PDE1 – 3',5'-cyclic-nucleotide phosphodiesterase 1 in Saccharomyces cerevisiae

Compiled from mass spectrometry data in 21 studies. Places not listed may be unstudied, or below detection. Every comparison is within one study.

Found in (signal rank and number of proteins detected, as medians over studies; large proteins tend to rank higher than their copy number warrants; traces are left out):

* cultured cells — rank 2400 of 3900 (17 studies, middle half 1800 to 2900)

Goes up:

* wild-type Saccharomyces cerevisiae cells grown in SCD medium; tunicamycin (4 h) vs untreated: 2.3× (n=4)
* wild-type Saccharomyces cerevisiae cells grown in SCD medium; rpn4 deletion vs wild type, both untreated: 2.7× (n=4)
* diploid SK1 budding yeast cells; 10 h vs 0 h in sporulation medium: 2× (n=3)
* whole-cell homogenate of Saccharomyces cerevisiae (strain SSY122) cells grown in SCD medium; 8 mM DTT (2 h) vs untreated: 2.4× (n=3)
* Saccharomyces cerevisiae cells; ethanol vs glucose as carbon source, wild type: 1.9× (n=4)

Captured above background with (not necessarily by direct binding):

* anti-GFP pull-downs from phosphate-starved Saccharomyces cerevisiae cells; GFP-Atg11 pull-down vs GFP alone: quantified only in Atg11 with Pho81 (n=4)